D-α-hydroxybutyrate versus NaCl in activated mouse CD8+ T cells

Mouse CD8+ T cells from spleen and lymph nodes were activated with anti-CD3/CD28 and IL-2, then treated with D-α-hydroxybutyrate (DAHB) or an equal concentration of sodium chloride. DAHB is a short-chain α-hydroxy acid that the study reports shifts T cell ATP production from glycolysis to mitochondrial oxidative phosphorylation and raises phosphocreatine. It is proposed to push proliferating T cells toward a cytotoxic effector state.

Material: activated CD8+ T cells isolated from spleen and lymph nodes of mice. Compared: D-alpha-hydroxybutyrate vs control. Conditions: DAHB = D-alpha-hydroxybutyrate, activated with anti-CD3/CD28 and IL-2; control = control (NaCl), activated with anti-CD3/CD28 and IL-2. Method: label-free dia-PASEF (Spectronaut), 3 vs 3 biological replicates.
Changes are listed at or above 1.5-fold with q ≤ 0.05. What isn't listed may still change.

Of 7914 proteins compared, 57 were higher and 2 lower in “DAHB” than in “control”.

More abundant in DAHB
Ccl3 (C-C motif chemokine 3) [P10855]: 12-fold, 3/3 agree, q=0.02; Fbxo2 (F-box only protein 2) [Q80UW2]: 8.2-fold, 3/3 agree, q=0.02; Ccl4 (C-C motif chemokine 4) [P14097]: 8-fold, 3/3 agree, q=0.02; Ifng (Interferon gamma) [P01580]: 7.6-fold, 3/3 agree, q=0.02; Ckb (Creatine kinase B-type) [Q04447]: 7.4-fold, 3/3 agree, q=0.02; Palm (Paralemmin-1) [Q9Z0P4]: 6.7-fold, 3/3 agree, q=0.03; Apobec2 (C->U-editing enzyme APOBEC-2) [Q9WV35]: 6.5-fold, 3/3 agree, q=0.04; Gsn (Gelsolin) [P13020]: 5.9-fold, 3/3 agree, q=0.02; Sfn (14-3-3 protein sigma) [O70456]: 5.7-fold, 3/3 agree, q=0.03; Lta (Lymphotoxin-alpha) [P09225]: 4.6-fold, 3/3 agree, q=0.02; Sord (Sorbitol dehydrogenase) [Q64442]: 4.6-fold, 3/3 agree, q=0.02; Cisd3 (CDGSH iron-sulfur domain-containing protein 3, mitochondrial) [B1AR13]: 4.5-fold, 3/3 agree, q=0.03; Ptgr1 (Prostaglandin reductase 1) [Q4FJY5]: 4.5-fold, 3/3 agree, q=0.02; Ddah2 (Putative hydrolase DDAH2) [Q99LD8]: 4.4-fold, 3/3 agree, q=0.02; Tesc (Calcineurin B homologous protein 3) [Q9JKL5]: 3.9-fold, 3/3 agree, q=0.04; Lgals3 (Galectin-3) [P16110]: 3.8-fold, 3/3 agree, q=0.02; S100a11 (Protein S100-A11) [P50543]: 3.7-fold, 3/3 agree, q=0.04; Tst (Thiosulfate sulfurtransferase) [P52196]: 3.3-fold, 3/3 agree, q=0.03; P4ha2 (Prolyl 4-hydroxylase subunit alpha-2) [Q60716]: 3.2-fold, 3/3 agree, q=0.03; S100a4 (Protein S100-A4) [P07091]: 3.1-fold, 3/3 agree, q=0.03; Irf6 (Interferon regulatory factor 6) [P97431]: 3-fold, 3/3 agree, q=0.04.
Aldh5a1 (Succinate-semialdehyde dehydrogenase, mitochondrial) [Q8BWF0]: 2.9-fold, 3/3 agree, q=0.05.

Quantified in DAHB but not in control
Espn (Espin) [Q9ET47]: 3/3 replicates; Ccl1 (C-C motif chemokine 1) [P10146]: 3/3 replicates; Znf385a (Zinc finger protein 385A) [Q8VD12]: 3/3 replicates; S100a1 (Protein S100) [Q91V77]: 3/3 replicates; Rps4l (40S ribosomal protein S4) [Q3V1Z5]: 3/3 replicates; Ccl5 (C-C motif chemokine 5) [P30882]: 3/3 replicates; Selenom (Selenoprotein M) [Q8VHC3]: 3/3 replicates; Cdkn1c (Cyclin-dependent kinase inhibitor 1C) [P49919]: 3/3 replicates; Misp3 (MISP family member 3) [A0A087WQ89]: 3/3 replicates; Ppm1j (Protein phosphatase 1J) [Q149T7]: 3/3 replicates; Grb7 (Growth factor receptor-bound protein 7) [Q03160]: 3/3 replicates; Dbn1 (Drebrin) [Q9QXS6]: 3/3 replicates; Nccrp1 (F-box only protein 50) [G3X9C2]: 3/3 replicates; Xbp1 (X-box-binding protein 1) [O35426]: 3/3 replicates; Nhsl3 (NHS-like protein 3) [A2A7S8]: 3/3 replicates; Aldh1l1 (Cytosolic 10-formyltetrahydrofolate dehydrogenase) [Q8R0Y6]: 3/3 replicates; Prr5 (Proline-rich protein 5) [Q812A5]: 3/3 replicates; Septin4 (Septin-4) [P28661]: 3/3 replicates; Hebp1 (Heme-binding protein 1) [Q9R257]: 3/3 replicates; Mgarp (Protein MGARP) [Q8VI64]: 3/3 replicates; Tns2 (Tensin-2) [Q8CGB6]: 3/3 replicates; Bcar1 (Breast cancer anti-estrogen resistance protein 1) [Q61140]: 3/3 replicates; Ybx2 (Y box protein 2) [B2RUF0]: 3/3 replicates; Timp2 (Metalloproteinase inhibitor 2) [P25785]: 3/3 replicates.
Amot (Angiomotin) [Q8VHG2]: 3/3 replicates; Chit1 (Chitotriosidase-1) [Q9D7Q1]: 3/3 replicates; Tcp11 (T-complex protein 11) [Q01755]: 3/3 replicates; Ltbp3 (Latent-transforming growth factor beta-binding protein 3) [Q61810]: 3/3 replicates; Syn1 (Synapsin-1) [O88935]: 3/3 replicates; Rab11fip5 (Rab11 family-interacting protein 5) [Q8R361]: 3/3 replicates; Spock2 (Testican-2) [Q9ER58]: 3/3 replicates; Numbl (Numb-like protein) [O08919]: 3/3 replicates; Nol3 (Nucleolar protein 3) [Q9D1X0]: 3/3 replicates; Kank2 (KN motif and ankyrin repeat domain-containing protein 2) [Q8BX02]: 3/3 replicates; Tex14 (Inactive serine/threonine-protein kinase TEX14) [Q7M6U3]: 3/3 replicates.

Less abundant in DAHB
Lrp8 (Low-density lipoprotein receptor-related protein 8) [Q924X6]: 12-fold, 2/2 agree, q=0.03; Mtatp8 (ATP synthase F(0) complex subunit 8) [P03930]: 5.2-fold, 3/3 agree, q=0.04.

Effector molecules of cytotoxic T cells are among the largest increases: the chemokines Ccl3, Ccl4 and Ccl5, interferon gamma and lymphotoxin-alpha all rise, and Ccl1 is detected only with treatment. Creatine kinase B (Ckb) rises about 7-fold, fitting the higher phosphocreatine the study links to DAHB. Several proteins more typical of epithelia, such as Sfn and Irf6, also increase; their role in T cells is unclear.